== Neoplastic versus histologically healthy acinar parenchyma in human pancreatic ductal adenocarcinoma ==

Tumour regions and nearby histologically healthy acinar regions were microdissected from the same formalin-fixed, paraffin-embedded resections of untreated pancreatic ductal adenocarcinoma. The comparison contrasts malignant ductal-type epithelium with the exocrine glands that normally produce digestive enzymes.

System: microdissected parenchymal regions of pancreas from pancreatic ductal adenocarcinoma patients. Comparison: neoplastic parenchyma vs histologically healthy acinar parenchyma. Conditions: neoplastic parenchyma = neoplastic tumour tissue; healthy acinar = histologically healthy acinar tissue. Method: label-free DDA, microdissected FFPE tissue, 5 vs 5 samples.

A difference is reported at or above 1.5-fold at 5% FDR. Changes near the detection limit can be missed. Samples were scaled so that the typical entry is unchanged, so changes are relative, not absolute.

Of 2498 proteins compared, 1 was higher and 3 lower in “neoplastic parenchyma” than in “healthy acinar”.

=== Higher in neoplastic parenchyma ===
SFN, 14-3-3 protein sigma [P31947]: 16x, 5/5 agree

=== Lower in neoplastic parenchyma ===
GP2, Pancreatic secretory granule membrane major glycoprotein GP2 [P55259]: 85x, 2/2 agree
CELA3A, Chymotrypsin-like elastase family member 3A [P09093]: 44x, 5/5 agree
CTRC, Chymotrypsin-C [Q99895]: 13x, 5/5 agree

The acinar secretory granule proteins GP2, chymotrypsin-like elastase 3A and chymotrypsin C are much lower in tumour regions, which is consistent with the loss of acinar differentiation. 14-3-3 sigma (SFN), an epithelial protein often raised in pancreatic cancer, is higher. Few proteins pass the threshold, so the list reflects only the strongest differences.